# Proteins in mucus scraped from the pig proximal colon (rows 1–435 of 3485)

Mucus was gently scraped with a spatula from the proximal colon of a commercially slaughtered Landrace pig, which had been fasted before slaughter. The aim was to leave the epithelium behind. Proteins were deglycosylated with PNGase, digested and measured by label-free mass spectrometry. The colonic mucus layer is built mainly from the gel-forming mucin MUC2, which goblet cells secrete.

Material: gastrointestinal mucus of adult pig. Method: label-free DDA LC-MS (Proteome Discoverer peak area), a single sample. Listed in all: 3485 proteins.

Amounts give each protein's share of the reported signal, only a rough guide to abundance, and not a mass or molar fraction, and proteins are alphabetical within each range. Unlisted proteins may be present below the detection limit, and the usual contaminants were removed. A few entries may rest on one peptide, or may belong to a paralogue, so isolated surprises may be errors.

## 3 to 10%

| gene | protein |
| --- | --- |
| ACTG1 | Actin gamma 1 |

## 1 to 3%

| gene or accession | description |
| --- | --- |
| A0A286ZRB3 | Histone domain-containing protein |
| A0A286ZTM7 | Uncharacterized protein |
| HIST1H2AC | Histone H2A |
| KRT8 | IF rod domain-containing protein |
| LOC102159655 | Histone H2A |

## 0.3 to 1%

| gene or accession | description |
| --- | --- |
| A0A0A0MY58 | Ig-like domain-containing protein |
| A0A287A7G8 | Histone H2B |
| A0A287ATT2 | Ig-like domain-containing protein |
| A0A287B626 | Ig-like domain-containing protein |
| A0A287BAB3 | Ig-like domain-containing protein |
| AGR2 | Anterior gradient 2, protein disulphide isomerase family member |
| ALB | Serum albumin |
| ANXA2 | Annexin A2 |
| ATP1A1 | Sodium/potassium-transporting ATPase subunit alpha-1 |
| ATP5F1A | ATP synthase subunit alpha |
| ATP5F1B | ATP synthase subunit beta |
| CANX | Calnexin |
| CLCA1 | Calcium-activated chloride channel regulator 1 |
| COX5A | Cytochrome c oxidase subunit 5A |
| CRK | CRK proto-oncogene, adaptor protein |
| EEF1A1 | Elongation factor 1-alpha |
| F2Z5K9 | Histone domain-containing protein |
| FABP1 | Fatty acid-binding protein, liver |
| FCGBP | Uncharacterized protein |
| GAPDH | Glyceraldehyde-3-phosphate dehydrogenase |
| GSTP1 | Glutathione S-transferase P |
| H2AFV | H2A histone family member V |
| HBA | Hemoglobin subunit alpha |
| HBB | Hemoglobin subunit beta |
| HIST1H1D | Histone cluster 1 H1 family member d |
| HIST2H2AB | Histone H2A |
| HSP90AA1 | Heat shock protein HSP 90-alpha |
| HSP90AB1 | Heat shock protein 90 alpha family class B member 1 |
| HSPA1L | Heat shock 70 kDa protein 1-like |
| HSPA5 | Endoplasmic reticulum chaperone BiP |
| HSPA8 | Uncharacterized protein |
| HSPB1 | Heat shock protein beta-1 |
| JCHAIN | Joining chain of multimeric IgA and IgM |
| KRT18 | Keratin 18 |
| KRT20 | Keratin, type I cytoskeletal 20 |
| KRT7 | Keratin 7 |
| LGALS4 | Galectin-4 |
| LOC100737030 | IF rod domain-containing protein |
| MT-CO2 | Cytochrome c oxidase subunit 2 |
| MUC2 | Uncharacterized protein |
| OLFM4 | Olfactomedin 4 |
| P62802 | Histone H4 |
| PFN1 | Uncharacterized protein |
| PKM | Uncharacterized protein |
| SLC25A4 | Solute carrier family 25 member 4 |
| SLC25A5 | ADP/ATP translocase 2 |
| SLC25A6 | ADP/ATP translocase 3 |
| SQOR | Uncharacterized protein |
| TSPAN1 | Tetraspanin |
| TUBB | Tubulin beta chain |
| TUBB2B | Tubulin beta-2A chain |
| TUBB3 | Tubulin beta chain |
| TUBB4B | Tubulin beta 4B class IVb |
| TUBB6 | Tubulin beta chain |
| UBC | Polyubiquitin-C |
| YWHAB | Tyrosine 3-monooxygenase/tryptophan 5-monooxygenase activation protein beta |
| YWHAQ | Tyrosine 3-monooxygenase/tryptophan 5-monooxygenase activation protein theta |
| YWHAZ | 14-3-3 protein zeta/delta |

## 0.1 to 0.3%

| gene name | protein |
| --- | --- |
| A0A286ZIM1 | Ig-like domain-containing protein |
| A0A287A4Y3 | Ig-like domain-containing protein |
| A0A287AP28 | Ig-like domain-containing protein |
| A0A287B5C1 | Uncharacterized protein |
| A0A5G2QXT5 | Ig-like domain-containing protein |
| ACTN1 | Uncharacterized protein |
| ACTN4 | Actinin alpha 4 |
| ALDOA | Fructose-bisphosphate aldolase |
| ANXA1 | Annexin |
| ANXA4 | Annexin A4 |
| ANXA5 | Annexin |
| ANXA6 | Annexin |
| ARF3 | Uncharacterized protein |
| ARHGDIB | Uncharacterized protein |
| ATP1A3 | Uncharacterized protein |
| ATP1B1 | Sodium/potassium-transporting ATPase subunit beta-1 |
| ATP4A | Potassium-transporting ATPase alpha chain 1 |
| ATP5F1C | ATP synthase subunit gamma |
| ATP5MF | ATP synthase subunit f, mitochondrial |
| ATP5MG | ATP synthase subunit |
| ATP5PB | ATP synthase peripheral stalk-membrane subunit b |
| ATP5PD | Uncharacterized protein |
| ATP5PO | ATP synthase subunit O, mitochondrial |
| BPI | Bactericidal permeability increasing protein |
| CA1 | Carbonic anhydrase 1 |
| CALR | Calreticulin |
| CDH17 | Cadherin 17 |
| CEACAM21 | Carcinoembryonic antigen-related cell adhesion molecule 21 |
| CFL1 | Cofilin-1 |
| CLTC | Clathrin heavy chain |
| COX4I1 | Cytochrome c oxidase subunit 4 isoform 1, mitochondrial |
| COX5B | Cytochrome c oxidase subunit 5B, mitochondrial |
| COX6C | Cytochrome c oxidase subunit 6C |
| CTSD | Cathepsin D |
| DES | Desmin |
| DMBT1 | Scavenger receptor cysteine-rich domain-containing protein DMBT1 |
| EEF2 | Eukaryotic translation elongation factor 2 |
| ENO1 | Alpha-enolase isoform 1 |
| EPCAM | Uncharacterized protein |
| EZR | Ezrin |
| FTH1 | Ferritin |
| GBP1 | GB1/RHD3-type G domain-containing protein |
| GDI2 | Rab GDP dissociation inhibitor beta |
| GSN | Gelsolin |
| HINT1 | Histidine triad nucleotide binding protein 1 |
| HIST1H1E | Histone cluster 1 H1 family member e |
| HNRNPA1 | Heterogeneous nuclear ribonucleoprotein A1 |
| HNRNPF | Heterogeneous nuclear ribonucleoprotein F |
| HNRNPH1 | Heterogeneous nuclear ribonucleoprotein H1 |
| HNRNPK | Heterogeneous nuclear ribonucleoprotein K isoform c |
| HNRNPM | Heterogeneous nuclear ribonucleoprotein M |
| HNRNPU | Heterogeneous nuclear ribonucleoprotein U |
| HSP90B1 | Endoplasmin |
| HSPA1B | Heat shock 70 kDa protein 1B |
| HSPA9 | Heat shock protein family A (Hsp70) member 9 |
| HSPD1 | Uncharacterized protein |
| LCP1 | Lymphocyte cytosolic protein 1 |
| LDHB | L-lactate dehydrogenase B chain |
| LMNA | Lamin isoform A |
| LOC100152135 | Histone H2B |
| LOC100153139 | HLA class II histocompatibility antigen, DRB1-4 beta chain isoform X2 |
| LOC100155249 | IF rod domain-containing protein |
| LOC100621820 | Peptidase S1 domain-containing protein |
| LOC100739163 | Uncharacterized protein |
| LOC106504545 | SERPIN domain-containing protein |
| MSN | Moesin |
| MT-CO3 | Cytochrome c oxidase subunit 3 |
| MVP | Major vault protein |
| MYH10 | Myosin motor domain-containing protein |
| MYH11 | Myosin-11 |
| MYH14 | Myosin heavy chain 14 |
| MYH9 | Myosin heavy chain 9 |
| MYL12A | Myosin light chain 12A |
| MYL6 | Myosin light polypeptide 6 |
| MYL9 | Myosin regulatory light polypeptide 9 |
| NPM1 | Nucleophosmin 1 |
| P15982 | SLA class II histocompatibility antigen, DQ haplotype C beta chain |
| P15983 | SLA class II histocompatibility antigen, DQ haplotype D beta chain |
| P4HB | Protein disulfide-isomerase |
| PDIA3 | Protein disulfide-isomerase |
| PGAM1 | Phosphoglycerate mutase |
| PGK1 | Phosphoglycerate kinase |
| PHB | Prohibitin |
| PHB2 | Uncharacterized protein |
| PIGR | Polymeric immunoglobulin receptor |
| PLA2G2A | Phospholipase A(2) |
| PPIE | Peptidyl-prolyl cis-trans isomerase E |
| PRDX1 | Peroxiredoxin 1 |
| PRDX6 | Peroxiredoxin-6 |
| RDX | Radixin |
| RPL7 | Uncharacterized protein |
| RPLP0 | Large ribosomal subunit protein uL10 |
| RPLP2 | 60S acidic ribosomal protein P2 |
| RPN1 | Dolichyl-diphosphooligosaccharide--protein glycosyltransferase subunit 1 |
| RPS18 | Small ribosomal subunit protein uS13 |
| RPS19 | Small ribosomal subunit protein eS19 |
| RPS2 | Ribosomal protein S2 |
| RPS4X | 40S ribosomal protein S4 |
| RPS9 | 40S ribosomal protein S9 |
| S100A6 | Protein S100 |
| SDHB | Succinate dehydrogenase [ubiquinone] iron-sulfur subunit, mitochondrial |
| SELENBP1 | Selenium binding protein 1 |
| SERPINA3-2 | SERPIN domain-containing protein |
| SLA-2 | Ig-like domain-containing protein |
| SLA-7 | Ig-like domain-containing protein |
| SLA-DQB1 | Uncharacterized protein |
| SLC25A3 | Uncharacterized protein |
| SSR2 | Signal sequence receptor subunit 2 |
| TAGLN | Transgelin |
| TF | Serotransferrin |
| TKT | Transketolase |
| TPI1 | Triosephosphate isomerase |
| TRAP1 | Uncharacterized protein |
| TUBA1A | Tubulin alpha-1A chain |
| TUBA4A | Tubulin alpha chain |
| TUFM | Elongation factor Tu |
| UGDH | UDP-glucose 6-dehydrogenase |
| UGT1A6 | UDP-glucuronosyltransferase |
| UQCRC1 | Ubiquinol-cytochrome c reductase core protein 1 |
| UQCRC2 | Ubiquinol-cytochrome c reductase core protein 2 |
| VDAC1 | Non-selective voltage-gated ion channel VDAC1 |
| VDAC3 | Voltage-dependent anion-selective channel protein 3 |
| VIM | Vimentin |
| YWHAG | Tyrosine 3-monooxygenase/tryptophan 5-monooxygenase activation protein gamma |
| YWHAH | Tyrosine 3-monooxygenase/tryptophan 5-monooxygenase activation protein eta |

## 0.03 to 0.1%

| gene | description |
| --- | --- |
| A0A075B7I6 | Ig-like domain-containing protein |
| A0A286ZRV9 | Ig-like domain-containing protein |
| A0A5G2REG7 | Protein S100 |
| ACADVL | Acyl-CoA dehydrogenase very long chain |
| ACO2 | Aconitate hydratase, mitochondrial |
| ACTN2 | Uncharacterized protein |
| ACTR2 | Actin related protein 2 |
| ACTR3 | Actin related protein 3 |
| AHNAK | Uncharacterized protein |
| AHSG | Alpha-2-HS-glycoprotein |
| AKR1A1 | Aldo-keto reductase family 1 member A1 |
| ALDH1A1 | Aldehyde dehydrogenase 1 family member A1 |
| ALDH3A2 | Aldehyde dehydrogenase |
| ALDOC | Aldolase, fructose-bisphosphate C |
| ANP32E | Uncharacterized protein |
| ANXA11 | Annexin |
| APMAP | Adipocyte plasma membrane associated protein |
| APOA1 | Apolipoprotein A-I |
| ARF4 | ADP ribosylation factor 4 |
| ARHGDIA | Rho GDP dissociation inhibitor alpha |
| ARL8B | ADP ribosylation factor like GTPase 8B |
| ARPC1B | Actin-related protein 2/3 complex subunit |
| ARPC3 | Actin-related protein 2/3 complex subunit 3 |
| ARPC4 | Actin-related protein 2/3 complex subunit 4 |
| ATP1B3 | Sodium/potassium-transporting ATPase subunit beta |
| ATP2A2 | Sarcoplasmic/endoplasmic reticulum calcium ATPase 2 |
| ATP5F1D | ATP synthase subunit delta, mitochondrial |
| ATP5F1E | Uncharacterized protein |
| ATP5ME | ATP synthase F(0) complex subunit e, mitochondrial |
| ATP6V1A | V-type proton ATPase catalytic subunit A |
| B2M | Beta-2-microglobulin |
| BANF1 | Barrier to autointegration factor 1 |
| BSG | Uncharacterized protein |
| CAPG | Capping actin protein, gelsolin like |
| CDC42 | Cell division control protein 42 homolog |
| CDHR2 | Cadherin related family member 2 |
| CHMP4B | Charged multivesicular body protein 4B |
| CKAP4 | Uncharacterized protein |
| CKMT1A | Creatine kinase U-type, mitochondrial isoform 1 |
| CLIC1 | Chloride intracellular channel protein |
| CMPK1 | UMP-CMP kinase |
| CNDP2 | Carnosine dipeptidase 2 |
| COPA | Coatomer subunit alpha |
| COPB2 | Coatomer subunit beta' |
| CORO1A | Coronin-1A |
| COX7A2 | Uncharacterized protein |
| CS | Citrate synthase, mitochondrial |
| CSTB | Cystatin-B |
| CYB5R3 | NADH-cytochrome b5 reductase 3 |
| CYBA | Cytochrome b-245 light chain |
| DDX17 | DEAD-box helicase 17 |
| DDX5 | DEAD-box helicase 5 |
| DHX9 | ATP-dependent RNA helicase A |
| DLAT | Uncharacterized protein |
| DPEP1 | Dipeptidase 1 |
| DSP | Desmoplakin |
| DUOX2 | Dual oxidase 2 |
| DYNC1H1 | Dynein cytoplasmic 1 heavy chain 1 |
| EFHD1 | EF-hand domain family member D1 |
| EIF4A1 | Eukaryotic translation initiation factor 4A1 |
| EPHX1 | Epoxide hydrolase |
| EPX | Eosinophil peroxidase |
| ERH | Enhancer of rudimentary homolog |
| ETFA | Electron transfer flavoprotein subunit alpha |
| FAM107A | Uncharacterized protein |
| FASN | Carrier domain-containing protein |
| FIS1 | Mitochondrial fission 1 protein |
| FLNB | Filamin B |
| FTL | Ferritin light chain |
| GBP2 | Uncharacterized protein |
| GDI1 | Rab GDP dissociation inhibitor |
| GFPT1 | Glutamine--fructose-6-phosphate transaminase 1 |
| GLRX | Glutaredoxin-1 |
| GNAI2 | G protein subunit alpha i2 |
| GNB1 | G protein subunit beta 1 |
| GPA33 | Glycoprotein A33 |
| GPD2 | Glycerol-3-phosphate dehydrogenase 2 |
| GPI | Glucose-6-phosphate isomerase |
| GPNMB | Glycoprotein nmb |
| GPX2 | Glutathione peroxidase |
| GSR | Glutathione-disulfide reductase |
| H2AFY | H2A histone family member Y |
| HADHA | Trifunctional enzyme subunit alpha, mitochondrial |
| HADHB | Uncharacterized protein |
| HDGF | Heparin binding growth factor |
| HK1 | Uncharacterized protein |
| HNRNPA2B1 | Heterogeneous nuclear ribonucleoprotein A2/B1 |
| HNRNPA3 | Heterogeneous nuclear ribonucleoprotein A3 |
| HNRNPH2 | Heterogeneous nuclear ribonucleoprotein H2 |
| HNRNPL | Heterogeneous nuclear ribonucleoprotein L |
| HSD11B2 | Hydroxysteroid 11-beta dehydrogenase 2 |
| HSPE1 | Uncharacterized protein |
| I3LI30 | Ig-like domain-containing protein |
| I3LLP2 | Alpha-amylase |
| IDH1 | Isocitrate dehydrogenase |
| IDH2 | Isocitrate dehydrogenase [NADP], mitochondrial |
| ILF3 | Interleukin enhancer binding factor 3 |
| IMMT | Inner membrane mitochondrial protein |
| IQGAP1 | IQ motif containing GTPase activating protein 1 |
| IQGAP3 | IQ motif containing GTPase activating protein 3 |
| ITGB1 | Integrin beta-1 |
| ITLN2 | Intelectin 2 |
| Jup | Junction plakoglobin |
| LAP3 | Cytosol aminopeptidase |
| LDHA | L-lactate dehydrogenase A chain |
| LGALS1 | Galectin |
| LGALS3 | Galectin 3 |
| LMAN1 | Lectin, mannose binding 1 |
| LMAN2 | Lectin, mannose binding 2 |
| LMNB1 | Lamin B1 |
| LOC100153446 | Alpha-amylase |
| LOC100624590 | RNA helicase |
| LOC100624650 | Large ribosomal subunit protein uL6 |
| LOC100624891 | UDP-glucuronosyltransferase |
| LOC100625180 | C-type lectin domain-containing protein |
| LOC102163838 | Non-secretory ribonuclease |
| LOC106504547 | SERPIN domain-containing protein |
| LOC110259263 | C-type lectin domain-containing protein |
| LOC396684 | Alpha-1-antichymotrypsin 2 |
| LRPPRC | Leucine rich pentatricopeptide repeat containing |
| MAL2 | MAL2 proteolipid protein |
| MAOA | Amine oxidase [flavin-containing] A |
| MAP2K2 | Uncharacterized protein |
| MDH1 | Malate dehydrogenase, cytoplasmic |
| MDH2 | Malate dehydrogenase, mitochondrial |
| MYO1D | Myosin ID |
| NCL | Nucleolin |
| NDUFA13 | Uncharacterized protein |
| NDUFA9 | NADH:ubiquinone oxidoreductase subunit A9 |
| NDUFB10 | NADH:ubiquinone oxidoreductase subunit B10 |
| NDUFS1 | NADH:ubiquinone oxidoreductase core subunit S1 |
| NDUFS3 | NADH dehydrogenase ubiquinone iron-sulfur protein 3, mitochondrial |
| NDUFV1 | NADH dehydrogenase [ubiquinone] flavoprotein 1, mitochondrial |
| NDUFV2 | Uncharacterized protein |
| NNT | NAD(P) transhydrogenase, mitochondrial isoform X1 |
| NONO | Non-POU domain containing octamer binding |
| NT5E | 5'-nucleotidase ecto |
| OGDH | 2-oxoglutarate dehydrogenase, mitochondrial |
| P15980 | SLA class II histocompatibility antigen, DQ haplotype C alpha chain |
| P15981 | SLA class II histocompatibility antigen, DQ haplotype D alpha chain |
| PARK7 | DJ-1 protein |
| PCBP1 | Poly(rC) binding protein 1 |
| PCBP2 | Poly(rC) binding protein 2 |
| PDIA4 | Protein disulfide-isomerase |
| PDIA6 | Uncharacterized protein |
| PEBP1 | Uncharacterized protein |
| PFKP | 6-phosphofructokinase |
| PLEC | Plectin |
| PLS3 | Plastin 3 |
| PNLIP | Pancreatic triacylglycerol lipase |
| PPIA | Peptidyl-prolyl cis-trans isomerase A |
| PPIB | Peptidyl-prolyl cis-trans isomerase |
| PRDX2 | Peroxiredoxin-2 |
| PRDX3 | Uncharacterized protein |
| PSME1 | Proteasome activator complex subunit 1 |
| PSME2 | Proteasome activator complex subunit 2 |
| PTBP1 | Polypyrimidine tract-binding protein 1 |
| PTGES3 | Prostaglandin E synthase 3 |
| RAB10 | Uncharacterized protein |
| RAB11B | Uncharacterized protein |
| RAB1A | Ras-related protein Rab-1A |
| RAB1B | Ras-related protein Rab-1B |
| RAB43 | RAB43, member RAS oncogene family |
| RAB4A | RAB4A, member RAS oncogene family |
| RAB4B | Uncharacterized protein |
| RAB7A | RAB7A, member RAS oncogene family |
| RAC1 | Rac family small GTPase 1 |
| RAC2 | Rac family small GTPase 2 |
| RACK1 | Small ribosomal subunit protein RACK1 |
| RAN | GTP-binding nuclear protein Ran |
| RAP1A | RAP1A, member of RAS oncogene family |
| RAP1B | RAP1B, member of RAS oncogene family |
| RETSAT | All-trans-retinol 13,14-reductase |
| RPL10 | Large ribosomal subunit protein uL16 |
| RPL10A | Ribosomal protein |
| RPL11 | Large ribosomal subunit protein uL5 |
| RPL13 | 60S ribosomal protein L13 |
| RPL17-C18orf32 | RPL17-C18orf32 readthrough |
| RPL18 | Large ribosomal subunit protein eL18 |
| RPL23 | Large ribosomal subunit protein uL14 |
| RPL23A | Ribosomal protein L23a |
| RPL27 | Large ribosomal subunit protein eL27 |
| RPL27A | 60S ribosomal protein L27a |
| RPL28 | Ribosomal protein L28 |
| RPL3 | 60S ribosomal protein L3 |
| RPL31 | Large ribosomal subunit protein eL31 |
| RPL32 | Large ribosomal subunit protein eL32 |
| RPL35 | Large ribosomal subunit protein uL29 |
| RPL4 | 60S ribosomal protein L4 |
| RPL5 | 60S ribosomal protein L5 |
| RPL6 | Large ribosomal subunit protein eL6 |
| RPL7A | 60S ribosomal protein L7a |
| RPL8 | Uncharacterized protein |
| RPN2 | Dolichyl-diphosphooligosaccharide--protein glycosyltransferase subunit 2 |
| RPS10 | Uncharacterized protein |
| RPS11 | Ribosomal protein S11 |
| RPS12 | Small ribosomal subunit protein eS12 |
| RPS13 | 40S ribosomal protein S13 |
| RPS15 | 40S ribosomal protein S15 |
| RPS16 | Small ribosomal subunit protein uS9 |
| RPS20 | 40S ribosomal protein S20 |
| RPS23 | 40S ribosomal protein S23 |
| RPS24 | Uncharacterized protein |
| RPS26 | Small ribosomal subunit protein eS26 |
| RPS27 | 40S ribosomal protein S27 |
| RPS28 | Small ribosomal subunit protein eS28 |
| RPS3 | Small ribosomal subunit protein uS3 |
| RPS3A | 40S ribosomal protein S3a |
| RPS6 | 40S ribosomal protein S6 |
| RPS7 | 40S ribosomal protein S7 |
| RPSA | 40S ribosomal protein SA |
| SAR1B | Small COPII coat GTPase SAR1B |
| SDHA | Succinate dehydrogenase [ubiquinone] flavoprotein subunit, mitochondrial |
| SERPINB1 | Leukocyte elastase inhibitor |
| SET | Uncharacterized protein |
| SFPQ | Splicing factor proline and glutamine rich |
| SLA-DMA | Major histocompatibility complex, class II, DM alpha |
| SLA-DRA1 | MHC class II antigen |
| SLC44A4 | Choline transporter-like protein 4 |
| SMYD5 | SET and MYND domain-containing protein 5 |
| SNRPD3 | Uncharacterized protein |
| SOD1 | Superoxide dismutase [Cu-Zn] |
| SPTAN1 | Spectrin alpha, non-erythrocytic 1 |
| SRI | Sorcin |
| SRSF1 | Serine/arginine-rich splicing factor 1 |
| SRSF3 | Serine and arginine rich splicing factor 3 |
| SRSF7 | Serine and arginine rich splicing factor 7 |
| SSB | Lupus La protein |
| STAT1 | Signal transducer and activator of transcription 1 |
| STRBP | Spermatid perinuclear RNA binding protein |
| SUB1 | PC4 domain-containing protein |
| TAGLN2 | Uncharacterized protein |
| TM9SF4 | Transmembrane 9 superfamily member |
| TMED2 | GOLD domain-containing protein |
| TPM1 | Tropomyosin alpha-1 chain |
| TPM2 | Uncharacterized protein |
| TPM3 | Tropomyosin alpha-3 chain |
| TPM4 | Tropomyosin alpha-4 chain |
| UBA1 | Ubiquitin like modifier activating enzyme 1 |
| UBE2NL | Ubiquitin conjugating enzyme E2 N like (gene/pseudogene) |
| VAPB | Vesicle-associated membrane protein-associated protein B |
| VCP | Transitional endoplasmic reticulum ATPase |
| VDAC2 | Non-selective voltage-gated ion channel VDAC2 |
| VIL1 | Villin-1 |
| ZBTB22 | Zinc finger and BTB domain containing 22 |
| ZSCAN10 | Zinc finger and SCAN domain containing 10 |

Goblet-cell secretory proteins rank high: FCGBP, CLCA1 and MUC2 are all present. Secretory immunoglobulin is also present (JCHAIN and Ig-like chains). Histones, keratins and cytoskeletal proteins show that scraped mucus carries shed epithelial cell material, and serum albumin and haemoglobin indicate some blood.